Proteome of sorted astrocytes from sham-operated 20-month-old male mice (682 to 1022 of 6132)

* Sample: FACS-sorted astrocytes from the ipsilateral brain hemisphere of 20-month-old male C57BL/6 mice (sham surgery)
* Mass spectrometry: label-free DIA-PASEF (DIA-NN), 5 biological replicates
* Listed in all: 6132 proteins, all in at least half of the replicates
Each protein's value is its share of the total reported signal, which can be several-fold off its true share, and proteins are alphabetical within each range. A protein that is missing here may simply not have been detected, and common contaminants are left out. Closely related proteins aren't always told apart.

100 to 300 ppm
* 4931406C07Rik – RIKEN cDNA 4931406C07 gene
* Abcd3 – ATP-binding cassette sub-family D member 3
* Abi1 – Abl interactor 1
* Acaa1a – 3-ketoacyl-CoA thiolase A, peroxisomal
* Acad9 – Complex I assembly factor ACAD9, mitochondrial
* Acat3 – Acetyl-Coenzyme A acetyltransferase 3
* Acin1 – Apoptotic chromatin condensation inducer in the nucleus
* Acot13 – Acyl-coenzyme A thioesterase 13
* Acot2 – Acyl-coenzyme A thioesterase 2, mitochondrial
* Acot7 – Cytosolic acyl coenzyme A thioester hydrolase
* Acp6 – Lysophosphatidic acid phosphatase type 6
* Acsl3 – Fatty acid CoA ligase Acsl3
* Actl6a – Actin-like protein 6A
* Actr1b – Beta-centractin
* Actr2 – Actin-related protein 2
* Actr3 – Actin-related protein 3
* Acyp2 – Acylphosphatase-2
* Add3 – Gamma-adducin
* Adh1 – Alcohol dehydrogenase 1
* Agpat3 – 1-acyl-sn-glycerol-3-phosphate acyltransferase gamma
* Ahcyl2 – Putative adenosylhomocysteinase 3
* Aifm1 – Apoptosis-inducing factor 1, mitochondrial
* Ak4 – Adenylate kinase 4, mitochondrial
* Akr7a2 – Aflatoxin B1 aldehyde reductase member 2
* Anxa6 – Annexin A6
* Ap2b1 – AP-2 complex subunit beta
* Arl3 – ADP-ribosylation factor-like protein 3
* Arpc1a – Actin-related protein 2/3 complex subunit 1A
* Arpc2 – Actin-related protein 2/3 complex subunit 2
* Arpc4 – Actin-related protein 2/3 complex subunit 4
* Arsb – Arylsulfatase B
* Asph – Aspartyl/asparaginyl beta-hydroxylase
* Atad1 – Outer mitochondrial transmembrane helix translocase
* Atox1 – Copper transport protein ATOX1
* Atp1a3 – Sodium/potassium-transporting ATPase subunit alpha-3
* Atp1b3 – Sodium/potassium-transporting ATPase subunit beta-3
* Atp5mg – ATP synthase F(0) complex subunit g, mitochondrial
* Atp6v1g1 – V-type proton ATPase subunit G 1
* Atxn1 – Ataxin-1
* Auh – Methylglutaconyl-CoA hydratase, mitochondrial
* Basp1 – Brain acid soluble protein 1
* Baz1b – Tyrosine-protein kinase BAZ1B
* Bcap31 – B-cell receptor-associated protein 31
* Bcr – Breakpoint cluster region protein
* Bhmt – Betaine--homocysteine S-methyltransferase 1
* Bpnt2 – Golgi-resident adenosine 3',5'-bisphosphate 3'-phosphatase
* Btbd17 – BTB/POZ domain-containing protein 17
* Bub3 – Mitotic checkpoint protein BUB3
* Cadm1 – Cell adhesion molecule 1
* Calb2 – Calretinin
* Camk2g – Calcium/calmodulin-dependent protein kinase type II subunit gamma
* Cand1 – Cullin-associated NEDD8-dissociated protein 1
* Capg – Macrophage-capping protein
* Capn2 – Calpain-2 catalytic subunit
* Caprin1 – Caprin-1
* Carhsp1 – Calcium-regulated heat stable protein 1
* Cbr1 – Carbonyl reductase [NADPH] 1
* Cct2 – T-complex protein 1 subunit beta
* Cct6a – T-complex protein 1 subunit zeta
* Cdc16 – Cell division cycle protein 16 homolog
* Cdc42 – Cell division control protein 42 homolog
* Cdc42ep4 – Cdc42 effector protein 4
* Chmp4b – Charged multivesicular body protein 4b
* Cltb – Clathrin light chain B
* Clybl – Citramalyl-CoA lyase, mitochondrial
* Cmpk2 – UMP-CMP kinase 2, mitochondrial
* Coq9 – Ubiquinone biosynthesis protein COQ9, mitochondrial
* Cpsf6 – Cleavage and polyadenylation specificity factor subunit 6
* Crat – Carnitine O-acetyltransferase
* Crip1 – Cysteine-rich protein 1
* Crym – Ketimine reductase mu-crystallin
* Cryz – Quinone oxidoreductase
* Cryzl2 – Quinone oxidoreductase-like protein 2
* Csnk2a1 – Casein kinase II subunit alpha
* Csnk2b – Casein kinase II subunit beta
* Ctbp1 – C-terminal-binding protein 1
* Cuta – Protein CutA
* Cyb5r3 – NADH-cytochrome b5 reductase 3
* Cyc1 – Cytochrome c1, heme protein, mitochondrial
* Daam2 – Disheveled-associated activator of morphogenesis 2
* Dad1 – Dolichyl-diphosphooligosaccharide--protein glycosyltransferase subunit DAD1
* Dag1 – Dystroglycan 1
* Dazap1 – DAZ-associated protein 1
* Dbnl – Drebrin-like protein
* Dbt – Lipoamide acyltransferase component of branched-chain alpha-keto acid dehydrogenase complex, mitochondrial
* Dcps – m7GpppX diphosphatase
* Ddb1 – DNA damage-binding protein 1
* Ddost – Dolichyl-diphosphooligosaccharide--protein glycosyltransferase 48 kDa subunit
* Ddx17 – Probable ATP-dependent RNA helicase DDX17
* Ddx3x – ATP-dependent RNA helicase DDX3X
* Dhrs1 – Dehydrogenase/reductase SDR family member 1
* Dhrs4 – Dehydrogenase/reductase SDR family member 4
* Diablo – Diablo IAP-binding mitochondrial protein
* Dnaja2 – DnaJ homolog subfamily A member 2
* Dnajb6 – DnaJ homolog subfamily B member 6
* Dtna – Dystrobrevin alpha
* Dynlrb1 – Dynein light chain roadblock-type 1
* Eea1 – Early endosome antigen 1
* Eef1e1 – Eukaryotic translation elongation factor 1 epsilon-1
* Eif4a1 – Eukaryotic initiation factor 4A-I
* Eml6 – Echinoderm microtubule-associated protein-like 6
* Enah – Protein enabled homolog
* Eno2 – Gamma-enolase
* Ephx2 – Bifunctional epoxide hydrolase 2
* Epm2aip1 – EPM2A-interacting protein 1
* Erlin2 – Erlin-2
* Ermn – Ermin
* Ero1a – ERO1-like protein alpha
* Esd – S-formylglutathione hydrolase
* Fads1 – Acyl-CoA (8-3)-desaturase
* Fam120c – Constitutive coactivator of PPAR-gamma-like protein 2
* Fam162a – Protein FAM162A
* Fam177a1 – Protein FAM177A1
* Fam3c – Protein FAM3C
* Farp1 – FERM, ARHGEF and pleckstrin domain-containing protein 1
* Fech – Ferrochelatase, mitochondrial
* Flna – Filamin-A
* Flnb – Filamin-B
* Fnta – Protein farnesyltransferase/geranylgeranyltransferase type-1 subunit alpha
* Fxn – Frataxin, mitochondrial
* G3bp1 – Ras GTPase-activating protein-binding protein 1
* G6pdx – Glucose-6-phosphate 1-dehydrogenase X
* Gatad1 – GATA zinc finger domain-containing protein 1
* Gatm – Glycine amidinotransferase, mitochondrial
* Gclm – Glutamate--cysteine ligase regulatory subunit
* Gcsh – Glycine cleavage system H protein, mitochondrial
* Gk – Glycerol kinase
* Glg1 – Golgi apparatus protein 1
* Gna13 – Guanine nucleotide-binding protein subunit alpha-13
* Gnaq – Guanine nucleotide-binding protein G(q) subunit alpha
* Gnas – Guanine nucleotide-binding protein G(s) subunit alpha isoforms short
* Gng7 – Guanine nucleotide-binding protein G(I)/G(S)/G(O) subunit gamma-7
* Golga5 – Golgin subfamily A member 5
* Gpm6a – Neuronal membrane glycoprotein M6-a
* Gpt – Alanine aminotransferase 1
* Grm3 – Metabotropic glutamate receptor 3
* Gsta4 – Glutathione S-transferase A4
* Gtf2i – General transcription factor II-I
* Gyg1 – Glycogenin-1
* Hacd3 – Very-long-chain (3R)-3-hydroxyacyl-CoA dehydratase 3
* Hdac1 – Histone deacetylase 1
* Hdgfl3 – Hepatoma-derived growth factor-related protein 3
* Hdhd2 – Haloacid dehalogenase-like hydrolase domain-containing protein 2
* Hepacam – Hepatic and glial cell adhesion molecule
* Hexb – Beta-hexosaminidase subunit beta
* Hint2 – Adenosine 5'-monophosphoramidase HINT2
* Hmgb1 – High mobility group protein B1
* Hmgn2 – Non-histone chromosomal protein HMG-17
* Hmgn5 – High mobility group nucleosome-binding domain-containing protein 5
* Hsd11b1 – 11-beta-hydroxysteroid dehydrogenase 1
* Hspb1 – Heat shock protein beta-1
* Htra1 – Serine protease HTRA1
* Idh3g – Isocitrate dehydrogenase [NAD] subunit gamma 1, mitochondrial
* Iqcf3 – IQ motif containing F3
* Isca2 – Iron-sulfur cluster assembly 2 homolog, mitochondrial
* Isoc2a – Isochorismatase domain-containing protein 2A
* Isy1 – Pre-mRNA-splicing factor ISY1 homolog
* Itgb8 – Integrin beta-8
* Kgd4 – Alpha-ketoglutarate dehydrogenase component 4
* Kif5b – Kinesin-1 heavy chain
* Kpna3 – Importin subunit alpha-4
* Ktn1 – Kinectin
* Kyat3 – Kynurenine--oxoglutarate transaminase 3
* Lamp2 – Lysosome-associated membrane glycoprotein 2
* Lamtor1 – Ragulator complex protein LAMTOR1
* Lrp1 – Prolow-density lipoprotein receptor-related protein 1
* Lrpap1 – Alpha-2-macroglobulin receptor-associated protein
* Lsm2 – U6 snRNA-associated Sm-like protein LSm2
* Lsm3 – U6 snRNA-associated Sm-like protein LSm3
* Luc7l2 – Putative RNA-binding protein Luc7-like 2
* Lypla1 – Acyl-protein thioesterase 1
* Macf1 – Microtubule-actin cross-linking factor 1, isoforms 1/2/3/4
* Macrod1 – ADP-ribose glycohydrolase MACROD1
* Manf – Mesencephalic astrocyte-derived neurotrophic factor
* Map1a – Microtubule-associated protein 1A
* Mapre1 – Microtubule-associated protein RP/EB family member 1
* Mapt – Microtubule-associated protein tau
* Micos13 – MICOS complex subunit MIC13
* Mpst – 3-mercaptopyruvate sulfurtransferase
* Mrpl12 – Large ribosomal subunit protein bL12m
* Msi1 – RNA-binding protein Musashi homolog 1
* Msn – Moesin
* Mycbp – c-Myc-binding protein
* Mydgf – Myeloid-derived growth factor
* Myl9 – Myosin regulatory light polypeptide 9
* Myorg – Myogenesis-regulating glycosidase
* Naaa – N-acylethanolamine-hydrolyzing acid amidase
* Nap1l5 – Nucleosome assembly protein 1-like 5
* Ndrg1 – Protein NDRG1
* Ndufab1 – Acyl carrier protein, mitochondrial
* Ndufv1 – NADH dehydrogenase [ubiquinone] flavoprotein 1, mitochondrial
* Nebl – LIM zinc-binding domain-containing Nebulette
* Nedd8 – Ubiquitin-like protein NEDD8
* Nipsnap1 – Protein NipSnap homolog 1
* Nomo1 – BOS complex subunit NOMO1
* Npepps – Puromycin-sensitive aminopeptidase
* Nudt21 – Cleavage and polyadenylation specificity factor subunit 5
* Nudt3 – Diphosphoinositol polyphosphate phosphohydrolase 1
* Nup62 – Nuclear pore glycoprotein p62
* Ogdhl – 2-oxoglutarate dehydrogenase-like, mitochondrial
* Opa1 – Dynamin-like GTPase OPA1, mitochondrial
* P4ha1 – Prolyl 4-hydroxylase subunit alpha-1
* Pabpn1 – Polyadenylate-binding protein 2
* Palm – Paralemmin-1
* Pals2 – Protein PALS2
* Pccb – Propionyl-CoA carboxylase beta chain, mitochondrial
* Pcmt1 – Protein-L-isoaspartate(D-aspartate) O-methyltransferase
* Pdcd5 – Programmed cell death protein 5
* Pdhx – Pyruvate dehydrogenase protein X component, mitochondrial
* Pdlim5 – PDZ and LIM domain protein 5
* Pdxk – Pyridoxal kinase
* Pfdn1 – Prefoldin subunit 1
* Pfdn6 – Prefoldin subunit 6
* Pfkp – ATP-dependent 6-phosphofructokinase, platelet type
* Pgd – 6-phosphogluconate dehydrogenase, decarboxylating
* Pgp – Glycerol-3-phosphate phosphatase
* Phf5a – PHD finger-like domain-containing protein 5A
* Pitpna – Phosphatidylinositol transfer protein alpha isoform
* Pld3 – 5'-3' exonuclease PLD3
* Plec – Plectin
* Plpp3 – Phospholipid phosphatase 3
* Pnp – Purine nucleoside phosphorylase
* Polr2e – DNA-directed RNA polymerases I, II, and III subunit RPABC1
* Ppa1 – Inorganic pyrophosphatase
* Ppp2r1a – Serine/threonine-protein phosphatase 2A 65 kDa regulatory subunit A alpha isoform
* Ppp3ca – Protein phosphatase 3 catalytic subunit alpha
* Prkar2a – cAMP-dependent protein kinase type II-alpha regulatory subunit
* Psip1 – PC4 and SFRS1-interacting protein
* Psma1 – Proteasome subunit alpha type-1
* Psma2 – Proteasome subunit alpha type-2
* Psma4 – Proteasome subunit alpha type-4
* Psma5 – Proteasome subunit alpha type-5
* Psmb2 – Proteasome subunit beta type-2
* Psmb5 – Proteasome subunit beta type-5
* Psmb7 – Proteasome subunit beta type-7
* Psmc1 – 26S proteasome regulatory subunit 4
* Psmd14 – 26S proteasome non-ATPase regulatory subunit 14
* Psmd2 – 26S proteasome non-ATPase regulatory subunit 2
* Psmd8 – 26S proteasome non-ATPase regulatory subunit 8
* Psmd9 – 26S proteasome non-ATPase regulatory subunit 9
* Psme1 – Proteasome activator complex subunit 1
* Psph – Phosphoserine phosphatase
* Ptpa – Serine/threonine-protein phosphatase 2A activator
* Ptpn11 – Tyrosine-protein phosphatase non-receptor type 11
* Puf60 – Poly(U)-binding-splicing factor PUF60
* Purb – Transcriptional regulator protein Pur-beta
* Q8C3W1 – Uncharacterized protein C1orf198 homolog
* Rab10 – Ras-related protein Rab-10
* Rab1b – Ras-related protein Rab-1B
* Rab33b – Ras-related protein Rab-33B
* Rab5a – Ras-related protein Rab-5A
* Rab5b – Ras-related protein Rab-5B
* Raly – RNA-binding protein Raly
* Ranbp1 – Ran-specific GTPase-activating protein
* Rbbp9 – Serine hydrolase RBBP9
* Rbm14 – RNA-binding protein 14
* Rbm3 – RNA-binding protein 3
* Rdx – Radixin
* Rexo2 – Oligoribonuclease, mitochondrial
* Rgn – Regucalcin
* Rhoa – Transforming protein RhoA
* Rmdn1 – Regulator of microtubule dynamics protein 1
* Rpl22 – Large ribosomal subunit protein eL22
* Rpl26 – Large ribosomal subunit protein uL24
* Rpl27a – Large ribosomal subunit protein uL15
* Rpl30 – Large ribosomal subunit protein eL30
* Rpl6 – Large ribosomal subunit protein eL6
* Rpl7a – Large ribosomal subunit protein eL8
* Rprd1b – Regulation of nuclear pre-mRNA domain-containing protein 1B
* Rps13 – Small ribosomal subunit protein uS15
* Rps21 – Small ribosomal subunit protein eS21
* Rps25 – Small ribosomal subunit protein eS25
* Rps28 – Small ribosomal subunit protein eS28
* Rps8 – Small ribosomal subunit protein eS8
* Rps9 – Small ribosomal subunit protein uS4
* Rragc – Ras-related GTP-binding protein C
* Rtn4 – Reticulon-4
* Ruvbl2 – RuvB-like 2
* Sap18 – Histone deacetylase complex subunit SAP18
* Sardh – Sarcosine dehydrogenase, mitochondrial
* Sarnp – SAP domain-containing ribonucleoprotein
* Scrn1 – Secernin-1
* Septin3 – Neuronal-specific septin-3
* Septin4 – Septin-4
* Serbp1 – SERPINE1 mRNA-binding protein 1
* Sf3a3 – Splicing factor 3A subunit 3
* Sf3b1 – Splicing factor 3B subunit 1
* Sfxn1 – Sideroflexin-1
* Sh3bgrl – Adapter Sh3bgrl
* Sh3bgrl3 – SH3 domain-binding glutamic acid-rich-like protein 3
* Sirt2 – NAD-dependent protein deacetylase sirtuin-2
* Slc16a1 – Monocarboxylate transporter 1
* Slc1a4 – Neutral amino acid transporter A
* Slc25a1 – Tricarboxylate transport protein, mitochondrial
* Slc25a12 – Electrogenic aspartate/glutamate antiporter SLC25A12, mitochondrial
* Smarcc2 – SWI/SNF complex subunit SMARCC2
* Sncg – Gamma-synuclein
* Snrnp200 – U5 small nuclear ribonucleoprotein 200 kDa helicase
* Snrpa1 – U2 small nuclear ribonucleoprotein A'
* Snrpc – U1 small nuclear ribonucleoprotein C
* Snrpd2 – Small nuclear ribonucleoprotein Sm D2
* Snrpf – Small nuclear ribonucleoprotein F
* Snx3 – Sorting nexin-3
* Sorbs1 – Sorbin and SH3 domain-containing protein 1
* Spr – Sepiapterin reductase
* Sri – Sorcin
* Srrm2 – Serine/arginine repetitive matrix protein 2
* Srrt – Serrate RNA effector molecule homolog
* Ssbp1 – Single-stranded DNA-binding protein, mitochondrial
* Ssr4 – Translocon-associated protein subunit delta
* Stx1b – Syntaxin-1B
* Stx7 – Syntaxin-7
* Stxbp1 – Syntaxin-binding protein 1
* Sub1 – Activated RNA polymerase II transcriptional coactivator p15
* Sumo1 – Small ubiquitin-related modifier 1
* Syne1 – Nesprin-1
* Syp – Synaptophysin
* Tagln2 – Transgelin-2
* Tcp1 – T-complex protein 1 subunit alpha
* Tf – Serotransferrin
* Tfam – Transcription factor A, mitochondrial
* Thrap3 – Thyroid hormone receptor-associated protein 3
* Thy1 – Thy-1 membrane glycoprotein
* Tmed4 – Transmembrane emp24 domain-containing protein 4
* Tmed9 – Transmembrane emp24 domain-containing protein 9
* Tmod2 – Tropomodulin-2
* Tmx2 – Thioredoxin-related transmembrane protein 2
* Twf1 – Twinfilin-1
* Txndc12 – Thioredoxin domain-containing protein 12
* Txndc17 – Thioredoxin domain-containing protein 17
* Txndc5 – Thioredoxin domain-containing protein 5
* U2af2 – Splicing factor U2AF 65 kDa subunit
* Ube2i – SUMO-conjugating enzyme UBC9
* Ubqln1 – Ubiquilin-1
* Ubqln2 – Ubiquilin-2
* Ufm1 – Ubiquitin-fold modifier 1
* Uqcr10 – Cytochrome b-c1 complex subunit 9
* Vat1 – Synaptic vesicle membrane protein VAT-1 homolog
* Wars1 – Tryptophan--tRNA ligase, cytoplasmic
* Yme1l1 – ATP-dependent zinc metalloprotease YME1L1
* Zbtb20 – Zinc finger and BTB domain-containing protein 20